== Protein LOW PHOTOSYNTHETIC EFFICIENCY 1, chloroplastic (LPE1) in Arabidopsis thaliana ==

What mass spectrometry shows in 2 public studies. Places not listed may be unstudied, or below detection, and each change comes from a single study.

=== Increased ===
48 h phosphate resupply vs continued phosphate starvation [shoots of Arabidopsis thaliana seedlings]: 4.1× (n=4)

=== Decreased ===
carbon starvation vs control with carbon [Arabidopsis thaliana Col-0 plants]: 2.3× (n=4)
nitrogen starvation vs control with nitrogen [Arabidopsis thaliana Col-0 plants]: 3× (n=4)
carbon starvation vs control with carbon, in atg5 knockout [Arabidopsis thaliana plants]: quantified only in atg5 control (n=4)
nitrogen starvation vs control with nitrogen, in atg5 knockout [Arabidopsis thaliana plants]: quantified only in atg5 control (n=4); this study has 2 more such comparisons